# c12.1 – Protein CWC15 homolog, Drosophila melanogaster

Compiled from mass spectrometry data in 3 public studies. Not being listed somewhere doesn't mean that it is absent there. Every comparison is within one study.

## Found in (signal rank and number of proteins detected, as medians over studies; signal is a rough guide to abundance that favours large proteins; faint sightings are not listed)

• larva	#2900 of 5000 (1 study)
• prepupa	#4000 of 6900 (1 study)

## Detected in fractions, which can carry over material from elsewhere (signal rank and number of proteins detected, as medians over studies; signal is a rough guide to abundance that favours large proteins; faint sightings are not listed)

• embryo, nucleus	#540 of 3600 (1 study)

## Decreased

• dissected guts of adult female Drosophila melanogaster; P. entomophila infection (16 h) vs uninfected: 1.8-fold (n=5)